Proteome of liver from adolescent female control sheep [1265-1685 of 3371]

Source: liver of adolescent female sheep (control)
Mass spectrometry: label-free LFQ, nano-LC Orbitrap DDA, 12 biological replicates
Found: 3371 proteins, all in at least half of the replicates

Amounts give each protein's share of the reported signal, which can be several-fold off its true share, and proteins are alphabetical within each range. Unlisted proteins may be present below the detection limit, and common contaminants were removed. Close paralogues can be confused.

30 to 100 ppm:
A0A287BG57 Uncharacterized protein from Sus scrofa
AARS Alanyl-tRNA synthetase from Ovis aries
ABCB11 ATP binding cassette subfamily B member 11 from Bos taurus
ABHD10 Palmitoyl-protein thioesterase ABHD10, mitochondrial from Bos taurus
ACAD9 Acyl-CoA dehydrogenase family member 9 from Ovis aries
ACAD9 Uncharacterized protein from Bos taurus
ACMSD Aminocarboxymuconate semialdehyde decarboxylase from Ovis aries
ACTR1A Alpha-centractin from Sus scrofa
ADSL Adenylosuccinate lyase from Ovis aries
AFDN Afadin, adherens junction formation factor from Ovis aries
AFMID Kynurenine formamidase from Ovis aries
AGK Acylglycerol kinase from Ovis aries
AHNAK AHNAK nucleoprotein from Bos taurus
AIMP2 Uncharacterized protein from Ovis aries
ANP32A Acidic leucine-rich nuclear phosphoprotein 32 family member A from Bos taurus
AOX1 Aldehyde oxidase 1 from Bos taurus
APOB Apolipoprotein B from Bos taurus
APOC3 Apolipoprotein C-III from Bos taurus
APRT Adenine phosphoribosyltransferase from Bos taurus
ARHGAP1 Rho GTPase activating protein 1 from Bos taurus
ARHGEF10L Rho guanine nucleotide exchange factor 10 like from Equus caballus
ARL6IP5 PRA1 family protein 3 from Bos taurus
ARL8B ADP-ribosylation factor-like protein 8B from Bos taurus
ARPC3 Actin-related protein 2/3 complex subunit 3 from Sus scrofa
ARPC5 Actin-related protein 2/3 complex subunit 5 from Bos taurus
ASL Uncharacterized protein from Sus scrofa
ASRGL1 Asparaginase like 1 from Ovis aries
ATAD1 ATPase family AAA domain-containing protein 1 from Bos taurus
ATAD3 ATPase family AAA domain-containing protein 3 from Bos taurus
ATL2 Atlastin GTPase 2 from Ovis aries
ATP6V1A V-type proton ATPase catalytic subunit A from Bos taurus
B3VSB6 Proteasome subunit beta type from Ovis aries
BAG3 BCL2 associated athanogene 3 from Ovis aries
BPNT1 3'(2'),5'-bisphosphate nucleotidase 1 from Bos taurus
BSG Basigin (Ok blood group) from Ovis aries
BZW1 Basic leucine zipper and W2 domain-containin protein 1-like protein from Equus caballus
CALU Calumenin from Sus scrofa
CAMK2D Calcium/calmodulin-dependent protein kinase type II subunit delta from Sus scrofa
CAPNS1 Calpain small subunit 1 from Sus scrofa
CAVIN1 Caveolae associated protein 1 from Bos taurus
CDC37 Hsp90 co-chaperone Cdc37 from Bos taurus
CDC42BPB CDC42 binding protein kinase beta from Equus caballus
CERS2 Ceramide synthase 2 from Bos taurus
CHD4 Uncharacterized protein from Bos taurus
CKAP5 Cytoskeleton associated protein 5 from Ovis aries
COASY Coenzyme A synthase from Bos taurus
COBLL1 Cordon-bleu WH2 repeat protein like 1 from Ovis aries
COL6A6 Collagen type VI alpha 6 chain from Ovis aries
COPS2 COP9 signalosome subunit 2 from Sus scrofa
COPS4 COP9 signalosome complex subunit 4 from Bos taurus
COQ9 Coenzyme Q9 from Ovis aries
CREG1 Cellular repressor of E1A stimulated genes 1 from Ovis aries
CRYM Ketimine reductase mu-crystallin from Bos taurus
CSDE1 Cold shock domain containing E1 from Ovis aries
CUL4B Cullin 4B from Bos taurus
DBNL Drebrin like from Ovis aries
DHODH Dihydroorotate dehydrogenase (quinone), mitochondrial from Bos taurus
DNAJA2 DnaJ homolog subfamily A member 2 from Bos taurus
DNAJC11 DnaJ homolog subfamily C member 11 from Bos taurus
DNM1L Dynamin-1-like protein from Bos taurus
E2FB11 Mannose C-type lectin receptor from Ovis aries
EHD2 EH-domain containing 2 from Bos taurus
EIF1 Eukaryotic translation initiation factor 1 from Bos taurus
EIF2S1 Eukaryotic translation initiation factor 2 subunit 1 from Bos taurus
EIF3B Eukaryotic translation initiation factor 3 subunit B from Bos taurus
EIF3M Eukaryotic translation initiation factor 3 subunit M from Bos taurus
EIF6 Eukaryotic translation initiation factor 6 from Bos taurus
ELP1 Elongator complex protein 1 from Ovis aries
EPB41 Erythrocyte membrane protein band 4.1 from Ovis aries
EPS8L2 EPS8 like 2 from Bos taurus
ERH Enhancer of rudimentary homolog from Bos taurus
F6QJJ4 Uncharacterized protein from Equus caballus
FAM120A Family with sequence similarity 120A from Ovis aries
FARP1 FERM, ARH/RhoGEF and pleckstrin domain protein 1 from Bos taurus
FASN Fatty acid synthase from Capra hircus
FECH Ferrochelatase, mitochondrial from Bos taurus
FGF7 Fibroblast growth factor 7 from Ovis aries
fH Factor H from Ovis aries
FN1 Fibronectin from Equus caballus
G3MZ57 Uncharacterized protein from Bos taurus
GALK1 Galactokinase 1 from Ovis aries
GAS2 Growth arrest specific 2 from Sus scrofa
GCA Grancalcin from Bos taurus
GDA Guanine deaminase from Ovis aries
GET3 ATPase GET3 from Bos taurus
GLRX3 Glutaredoxin 3 from Ovis aries
GMPPB Mannose-1-phosphate guanylyltransferase catalytic subunit beta from Bos taurus
GMPR2 GMP reductase 2 from Bos taurus
GNB2 Guanine nucleotide-binding protein G(I)/G(S)/G(T) subunit beta-2 from Bos taurus
GNL1 Guanine nucleotide binding protein-like 1 from Sus scrofa
GNPNAT1 Glucosamine-phosphate N-acetyltransferase 1 from Bos taurus
HIST1H1D Histone cluster 1 H1 family member d from Ovis aries
HMOX2 Heme oxygenase 2 from Ovis aries
HNRNPC Uncharacterized protein from Equus caballus
HRG Histidine rich glycoprotein from Ovis aries
IPO7 Importin 7 from Bos taurus
IQGAP2 IQ motif containing GTPase activating protein 2 from Bos taurus
ITIH4 Inter-alpha-trypsin inhibitor heavy chain family member 4 from Ovis aries
K7GNK3 Uncharacterized protein from Sus scrofa
KATNAL2 Katanin p60 ATPase-containing subunit A-like 2 from Sus scrofa
KIAA0368 from Ovis aries
KRAS KRAS proto-oncogene, GTPase from Sus scrofa
LAMA5 Laminin subunit alpha 5 from Ovis aries
LANCL1 LanC like 1 from Ovis aries
LGSN Lengsin, lens protein with glutamine synthetase domain from Sus scrofa
LOC100158011 Aprotinin from Sus scrofa
LOC101112384 Uncharacterized protein from Ovis aries
LOC101114239 Uncharacterized protein from Ovis aries
LOC101118447 UDP-glucuronosyltransferase from Ovis aries
LOC527068 Aldo-keto reductase family 1 member C3-like from Bos taurus
LOC790811 LOC790811 protein from Bos taurus
LTN1 Listerin E3 ubiquitin protein ligase 1 from Ovis aries
MAN2C1 Mannosidase alpha class 2C member 1 from Ovis aries
MGST2 Microsomal glutathione S-transferase 2 from Bos taurus
MIB1 Mindbomb E3 ubiquitin protein ligase 1 from Ovis aries
MLYCD MLYCD protein from Bos taurus
MTPN Myotrophin from Ovis aries
MVK Mevalonate kinase from Bos taurus
MYBBP1A MYB binding protein 1a from Bos taurus
MYDGF Myeloid derived growth factor from Ovis aries
MYH14 Myosin heavy chain 14 from Bos taurus
MYLK Myosin light chain kinase, smooth muscle from Sus scrofa
MYO18A Myosin XVIIIA from Ovis aries
MYO1F Myosin IF from Ovis aries
NAA25 N(alpha)-acetyltransferase 25, NatB auxiliary subunit from Bos taurus
NAAA N-acylethanolamine acid amidase from Bos taurus
NACA Nascent polypeptide-associated complex subunit alpha from Bos taurus
NARS Asparagine--tRNA ligase, cytoplasmic from Bos taurus
NCBP1 Nuclear cap binding protein subunit 1 from Ovis aries
NDUFA3 NADH dehydrogenase [ubiquinone] 1 alpha subcomplex subunit 3 from Bos taurus
NDUFC2 NADH dehydrogenase [ubiquinone] 1 subunit C2 from Ovis aries
NIPSNAP3A Nipsnap homolog 3A from Ovis aries
NMNAT1 Nicotinamide-nucleotide adenylyltransferase from Ovis aries
NQO2 N-ribosyldihydronicotinamide:quinone reductase 2 from Bos taurus
NSF Uncharacterized protein from Bos taurus
NT5C2 Cytosolic purine 5'-nucleotidase from Bos taurus
NTAN1 N-terminal asparagine amidase from Bos taurus
NUTF2 Nuclear transport factor 2 from Bos taurus
OLA1 Obg-like ATPase 1 from Bos taurus
ORF016 Kelch from Sheeppox virus
PA2G4 Uncharacterized protein from Ovis aries
PABPC4 Polyadenylate-binding protein from Sus scrofa
PAFAH1B2 Platelet activating factor acetylhydrolase 1b catalytic subunit 2 from Ovis aries
PAPSS2 3-phosphoadenosine 5-phosphosulfate synthase 2 from Bos taurus
PCK1 Phosphoenolpyruvate carboxykinase 1 from Ovis aries
PDCD6IP Programmed cell death 6 interacting protein from Ovis aries
PDLIM1 PDZ and LIM domain protein 1 from Bos taurus
PFKM ATP-dependent 6-phosphofructokinase, muscle type from Bos taurus
PHGDH D-3-phosphoglycerate dehydrogenase from Bos taurus
PITRM1 Pitrilysin metallopeptidase 1 from Ovis aries
PLEC Plectin from Ovis aries
PMPCA Peptidase, mitochondrial processing alpha subunit from Ovis aries
POLDIP2 DNA polymerase delta interacting protein 2 from Bos taurus
PPA2 Pyrophosphatase (inorganic) 2 from Ovis aries
PPCS Phosphopantothenoylcysteine synthetase from Ovis aries
PPIF Peptidyl-prolyl cis-trans isomerase F, mitochondrial from Bos taurus
PRPF19 Pre-mRNA-processing factor 19 from Bos taurus
PRPF8 Pre-mRNA processing factor 8 from Equus caballus
PRRC1 Proline rich coiled-coil 1 from Sus scrofa
PSMB5 Proteasome subunit beta type-5 from Bos taurus
PSMB7 Proteasome subunit beta type from Ovis aries
PSMD7 26S proteasome non-ATPase regulatory subunit 7 from Bos taurus
PURA DNA binding protein pur-alpha from Ovis aries
Q08ET7 Cytochrome P450 isoform 2J from Ovis aries
QARS Glutaminyl-tRNA synthetase from Ovis aries
RAB5A Ras-related protein Rab-5A from Bos taurus
RANBP3 RAN binding protein 3 from Sus scrofa
RAP2C Ras-related protein Rap-2c from Bos taurus
RCN1 Reticulocalbin 1 from Ovis aries
RHOC Rho-related GTP-binding protein RhoC from Bos taurus
RIDA 2-iminobutanoate/2-iminopropanoate deaminase from Capra hircus
RPL31 Large ribosomal subunit protein eL31 from Bos taurus
RPL32 Large ribosomal subunit protein eL32 from Bos taurus
RPL36 Large ribosomal subunit protein eL36 from Bos taurus
RPS14 Ribosomal protein S14 from Equus caballus
RPS21 Small ribosomal subunit protein eS21 from Bos taurus
RPS25 Ribosomal protein S25 from Equus caballus
S100A11 Protein S100 from Ovis aries
SAR1A Small COPII coat GTPase SAR1A from Bos taurus
SARDH Uncharacterized protein from Sus scrofa
SCRN2 Secernin 2 from Ovis aries
SEC24A Protein transport protein Sec24A from Bos taurus
SEPSECS O-phosphoseryl-tRNA(Sec) selenium transferase from Bos taurus
SERPINA5 Serpin family A member 5 from Ovis aries
SIGLEC1 Sialic acid binding Ig like lectin 1 from Bos taurus
SLC25A15 Uncharacterized protein from Ovis aries
SLC27A5 Uncharacterized protein from Bos taurus
SLC2A2 Solute carrier family 2 member 2 from Ovis aries
SLC9A3R1 Na(+)/H(+) exchange regulatory cofactor NHE-RF from Ovis aries
SMPDL3A Sphingomyelin phosphodiesterase acid like 3A from Ovis aries
SNRPD3 Small nuclear ribonucleoprotein D3 polypeptide from Sus scrofa
STEAP3 STEAP3 metalloreductase from Ovis aries
STT3A Dolichyl-diphosphooligosaccharide--protein glycosyltransferase subunit STT3A from Bos taurus
SUPT16H SPT16 homolog, facilitates chromatin remodeling subunit from Bos taurus
SYNPO2 Synaptopodin 2 from Ovis aries
THBS1 Thrombospondin 1 from Ovis aries
TJP1 Tight junction protein 1 from Ovis aries
TKFC Triokinase/FMN cyclase from Bos taurus
TMED5 Transmembrane emp24 domain-containing protein 5 from Bos taurus
TMED7 Transmembrane p24 trafficking protein 7 from Equus caballus
TRIM25 TRIM25 protein from Bos taurus
TUBA1C Tubulin alpha-1C chain from Bos taurus
TWF1 Twinfilin-1 from Bos taurus
USP14 Ubiquitin carboxyl-terminal hydrolase 14 from Bos taurus
VARS Valyl-tRNA synthetase from Equus caballus
VKORC1 Vitamin K epoxide reductase complex subunit 1 from Bos taurus
W5NU07 Uncharacterized protein from Ovis aries
W5PD03 Uncharacterized protein from Ovis aries
W5PGE9 Uncharacterized protein from Ovis aries
W5PHI7 Uncharacterized protein from Ovis aries
W5PWA2 Uncharacterized protein from Ovis aries

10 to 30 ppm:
ABLIM3 Actin binding LIM protein family member 3 from Equus caballus
ACBD5 Acyl-CoA-binding domain-containing protein 5 from Bos taurus
ACP1 Acid phosphatase 1, soluble from Capra hircus
ACSF3 Malonate--CoA ligase ACSF3, mitochondrial from Bos taurus
ACSM5 Acyl-CoA synthetase medium chain family member 5 from Sus scrofa
AHSA1 Activator of HSP90 ATPase activity 1 from Ovis aries
AKR1B1 Uncharacterized protein from Capra hircus
AMBP Alpha-1-microglobulin/bikunin precursor from Ovis aries
ANXA11 Annexin from Ovis aries
ANXA3 Annexin from Ovis aries
APOH Apolipoprotein H from Ovis aries
ARSD Arylsulfatase D from Ovis aries
ASS1 Argininosuccinate synthase from Bos taurus
ATP6V1B2 V-type proton ATPase subunit B, brain isoform from Bos taurus
AUH AU RNA binding methylglutaconyl-CoA hydratase from Sus scrofa
AUP1 Ancient ubiquitous protein 1 isoform 2 from Bos taurus
BCL2L12 BCL2 like 12 from Equus caballus
C4BPA Complement component 4 binding protein alpha from Ovis aries
CAPN1 Calpain 1 catalytic subunit from Capra hircus
CAPZA2 F-actin-capping protein subunit alpha-2 from Bos taurus
CARS Cysteinyl-tRNA synthetase from Ovis aries
CAVIN2 Caveolae associated protein 2 from Ovis aries
CCDC47 PAT complex subunit CCDC47 from Bos taurus
CDH11 Uncharacterized protein from Sus scrofa
CDK5RAP3 CDK5 regulatory subunit associated protein 3 from Ovis aries
CFI Complement factor I from Ovis aries
CGN Cingulin from Ovis aries
CGNL1 Cingulin like 1 from Ovis aries
CHCHD3 MICOS complex subunit from Ovis aries
CLASP1 Cytoplasmic linker associated protein 1 from Bos taurus
CNN3 Calponin-3 from Bos taurus
COL6A1 Collagen type VI alpha 1 chain from Bos taurus
COPS3 COP9 signalosome complex subunit 3 from Bos taurus
COPS6 COP9 signalosome complex subunit 6 from Bos taurus
CORO1A Coronin-1A from Bos taurus
COX7A2 Cytochrome c oxidase subunit 7A2, mitochondrial from Bos taurus
CPNE3 Copine 3 from Ovis aries
CRP Pentaxin from Ovis aries
CTBP1 C-terminal binding protein 1 from Bos taurus
CUL5 Cullin 5 from Bos taurus
CYFIP1 Cytoplasmic FMR1 interacting protein 1 from Sus scrofa
CZIB CXXC motif containing zinc binding protein from Bos taurus
DDI2 DNA damage inducible 1 homolog 2 from Ovis aries
DDRGK1 DDRGK domain containing 1 from Ovis aries
DERL1 Derlin-1 from Bos taurus
DHRS11 Dehydrogenase/reductase SDR family member 11 from Bos taurus
DIS3L2 DIS3-like exonuclease 2 from Bos taurus
DNM2 Dynamin-2 from Bos taurus
EIF3F Eukaryotic translation initiation factor 3 subunit F from Bos taurus
EIF3I Eukaryotic translation initiation factor 3 subunit I from Bos taurus
EIF5 Eukaryotic translation initiation factor 5 from Ovis aries
EIF5B Eukaryotic translation initiation factor 5B from Ovis aries
EPB41L2 Erythrocyte membrane protein band 4.1 like 2 from Ovis aries
EWSR1 EWS RNA binding protein 1 from Ovis aries
F1SVB3 Uncharacterized protein from Sus scrofa
FAF2 FAS-associated factor 2 from Bos taurus
FAHD1 Oxaloacetate tautomerase FAHD1, mitochondrial from Bos taurus
FAM213A Family with sequence similarity 213 member A from Ovis aries
FARSA Phenylalanyl-tRNA synthetase alpha subunit from Ovis aries
FLAD1 FAD synthase from Ovis aries
FLNA Uncharacterized protein from Bos taurus
FN3KRP Fructosamine 3 kinase related protein from Ovis aries
FSCN1 Fascin from Bos taurus
GALK2 Galactokinase 2 from Bos taurus
GART Trifunctional purine biosynthetic protein adenosine-3 from Ovis aries
GNB4 G protein subunit beta 4 from Equus caballus
GSS Glutathione synthetase from Ovis aries
GUCY2F Guanylate cyclase from Ovis aries
H1-0 Histone H1.0 from Bos taurus
H1FX H1 histone family member X from Bos taurus
HARS1 Histidine--tRNA ligase, cytoplasmic from Bos taurus
HDHD2 Haloacid dehalogenase-like hydrolase domain-containing protein 2 from Bos taurus
HMBS Porphobilinogen deaminase from Sus scrofa
HNRNPAB Uncharacterized protein from Equus caballus
HP1BP3 Heterochromatin protein 1-binding protein 3 from Bos taurus
HSD17B11 Hydroxysteroid (17-beta) dehydrogenase 11 from Bos taurus
HSD17B14 L-fucose dehydrogenase from Bos taurus
HSD17B8 Hydroxysteroid 17-beta dehydrogenase 8 from Ovis aries
HUWE1 HECT, UBA and WWE domain containing 1, E3 ubiquitin protein ligase from Sus scrofa
I3LF41 Uncharacterized protein from Sus scrofa
IFI30 IFI30, lysosomal thiol reductase from Ovis aries
ILF3 Interleukin enhancer binding factor 3 from Bos taurus
ITIH1 Inter-alpha-trypsin inhibitor heavy chain H1 from Bos taurus
ITIH1 Inter-alpha-trypsin inhibitor heavy chain 1 from Ovis aries
JCHAIN Joining chain of multimeric IgA and IgM from Bos taurus
KIF1B Kinesin family member 1B from Equus caballus
KMO Kynurenine 3-monooxygenase from Ovis aries
KPNA4 Importin subunit alpha from Bos taurus
KYAT3 Kynurenine aminotransferase 3 from Ovis aries
LAMC1 Laminin subunit gamma 1 from Bos taurus
LDAH Lipid droplet associated hydrolase from Ovis aries
LETM1 Leucine zipper and EF-hand containing transmembrane protein 1 from Ovis aries
LGALS1 Galectin-1 from Ovis aries
LHPP Phospholysine phosphohistidine inorganic pyrophosphate phosphatase from Bos taurus
LMAN2 LMAN2 protein from Bos taurus
LMNB2 Uncharacterized protein from Bos taurus
LNPEP Uncharacterized protein from Sus scrofa
LOC101107809 Uncharacterized protein from Ovis aries
LOC101111215 Malignant T-cell-amplified sequence from Ovis aries
LOC101111247 Uncharacterized protein from Bos taurus
LOC101112304 Uncharacterized protein from Ovis aries
LOC101114310 5-formyltetrahydrofolate cyclo-ligase from Bos taurus
LOC101114586 Uncharacterized protein from Ovis aries
LOC101115694 Uncharacterized protein from Ovis aries
LOC105605606 Uncharacterized protein from Ovis aries
LOC513482 LOC513482 protein from Bos taurus
LRRK1 Uncharacterized protein from Bos taurus
LYPLA2 Lysophospholipase II from Bos taurus
MAT2A S-adenosylmethionine synthase from Sus scrofa
MBL2 Mannose binding lectin 2 from Ovis aries
MEMO1 Mediator of cell motility 1 from Equus caballus
MGC159500 MGC159500 protein from Bos taurus
MGLL Monoglyceride lipase from Ovis aries
MGST3 Microsomal glutathione S-transferase 3 from Equus caballus
MIA3 MIA family member 3, ER export factor from Ovis aries
MIX23 Protein MIX23 from Bos taurus
MRI1 Methylthioribose-1-phosphate isomerase from Ovis aries
MVD Diphosphomevalonate decarboxylase from Bos taurus
MYO5A Myosin VA from Ovis aries
NAPG NSF attachment protein gamma from Ovis aries
NDUFA2 NADH dehydrogenase [ubiquinone] 1 alpha subcomplex subunit 2 from Bos taurus
NDUFAF7 Protein arginine methyltransferase NDUFAF7 from Ovis aries
NDUFB11 Uncharacterized protein from Ovis aries
NDUFB4 NADH:ubiquinone oxidoreductase subunit B4 from Ovis aries
NDUFS7 NADH dehydrogenase [ubiquinone] iron-sulfur protein 7, mitochondrial from Bos taurus
NME1-1/NME1-2 Nucleoside diphosphate kinase A 1 from Bos taurus
NONO Non-POU domain containing octamer binding from Sus scrofa
NSFL1C NSFL1 cofactor p47 from Bos taurus
NUCB2 Nucleobindin 2 from Ovis aries
NUDT19 Nudix hydrolase 19 from Ovis aries
NUMA1 Nuclear mitotic apparatus protein 1 from Ovis aries
NUP155 Nucleoporin 155 from Bos taurus
OGN Mimecan from Bos taurus
OPA1 OPA1, mitochondrial dynamin like GTPase from Sus scrofa
ORM1 Alpha-1-acid glycoprotein from Ovis aries
OSBP Oxysterol-binding protein from Equus caballus
OTUB1 Ubiquitin thioesterase from Bos taurus
PAPSS2 3-phosphoadenosine 5-phosphosulfate synthase 2 from Sus scrofa
PARP1 from Ovis aries
PARVA Parvin alpha from Sus scrofa
PCMT1 Protein-L-isoaspartate(D-aspartate) O-methyltransferase from Bos taurus
PDXP Pyridoxal phosphatase from Ovis aries
PGM2 PGM2 protein from Bos taurus
PITPNB Phosphatidylinositol transfer protein beta isoform from Bos taurus
PPID Peptidyl-prolyl cis-trans isomerase D from Bos taurus
PRKACA cAMP-dependent protein kinase catalytic subunit alpha from Ovis aries
PRP14 Growth hormone E3 from Bos taurus
PRPS2 Uncharacterized protein from Sus scrofa
Q9XSM2 Tryptase-2 from Ovis aries
RAB18 Ras-related protein Rab-18 from Bos taurus
RAB21 RAB21, member RAS oncogene family from Equus caballus
RAC1 Ras-related C3 botulinum toxin substrate 1 from Bos taurus
RGS14 Regulator of G protein signaling 14 from Ovis aries
RMDN2 Regulator of microtubule dynamics 2 from Ovis aries
RNASE4 Ribonuclease 4 from Bos taurus
RPL19 Large ribosomal subunit protein eL19 from Bos taurus
RPL35 Large ribosomal subunit protein uL29 from Bos taurus
RPN1 Dolichyl-diphosphooligosaccharide--protein glycosyltransferase subunit 1 from Sus scrofa
RRBP1 Uncharacterized protein from Sus scrofa
SBDS Ribosome maturation protein SBDS from Bos taurus
SCCPDH Saccharopine dehydrogenase-like oxidoreductase from Bos taurus
SCFD1 Sec1 family domain containing 1 from Ovis aries
SCYE1 Aminoacyl tRNA synthetase complex interacting multifunctional protein 1 from Bos taurus
SEL1L Uncharacterized protein from Bos taurus
SERBP1 SERPINE1 mRNA binding protein 1 from Bos taurus
SERPINB1 Serpin peptidase inhibitor clade B ovalbumin member 1 from Ovis aries
SET SET nuclear oncogene from Bos taurus
SF3B3 Splicing factor 3b subunit 3 from Equus caballus
SFXN3 Sideroflexin from Sus scrofa
SIRT5 NAD-dependent protein deacylase sirtuin-5, mitochondrial from Bos taurus
SLC25A12 SLC25A12 protein from Bos taurus
SLC35A3 UDP-N-acetylglucosamine transporter from Bos taurus
SNTB1 Syntrophin beta 1 from Bos taurus
SNX1 Sorting nexin-1 from Bos taurus
SNX9 Sorting nexin 9 from Ovis aries
SPCS2 Signal peptidase complex subunit 2-like protein from Equus caballus
SPTAN1 Spectrin alpha, non-erythrocytic 1 from Equus caballus
SPTAN1 Spectrin alpha, non-erythrocytic 1 from Ovis aries
SQSTM1 Sequestosome 1 from Bos taurus
SRP72 Signal recognition particle subunit SRP72 from Bos taurus
SRPRB SRP receptor beta subunit from Bos taurus
SSB Lupus La protein homolog from Bos taurus
ST6GAL1 Beta-galactosamide alpha-2,6-sialyltranferase 1 from Capra hircus
STAB2 Stabilin 2 from Ovis aries
TCEB2 Elongin B from Bos taurus
TF Serotransferrin from Bos taurus
TFR2 Transferrin receptor 2 from Ovis aries
TINAGL1 Tubulointerstitial nephritis antigen like 1 from Bos taurus
TM7SF2 Delta(14)-sterol reductase TM7SF2 from Bos taurus
TMEM43 Transmembrane protein 43 from Ovis aries
TN-X Tenascin-X from Bos taurus
TNPO1 Transportin-1 from Bos taurus
TPD52 Tumor protein D52 from Bos taurus
TPMT Thiopurine S-methyltransferase from Capra hircus
TPR Translocated promoter region, nuclear basket protein from Ovis aries
UBA6 Ubiquitin like modifier activating enzyme 6 from Ovis aries
UBR4 Ubiquitin protein ligase E3 component n-recognin 4 from Ovis aries
UBTF Upstream binding transcription factor, RNA polymerase I from Sus scrofa
UDPGST2B31 UDP-glucuronosyltransferase from Sus scrofa
UPF1 UPF1, RNA helicase and ATPase from Equus caballus
USP5 Ubiquitinyl hydrolase 1 from Bos taurus
VPS26A Vacuolar protein sorting-associated protein 26A from Bos taurus
VTN Vitronectin from Ovis aries
W5NTA0 Uncharacterized protein from Ovis aries
W5NXP3 Uncharacterized protein from Ovis aries
W5P0H3 Uncharacterized protein from Ovis aries
W5PBY5 Uncharacterized protein from Ovis aries
W5PRW2 Homeobox protein engrailed-like from Ovis aries
XPNPEP1 Xaa-Pro aminopeptidase 1 from Bos taurus
YARS Tyrosine--tRNA ligase from Ovis aries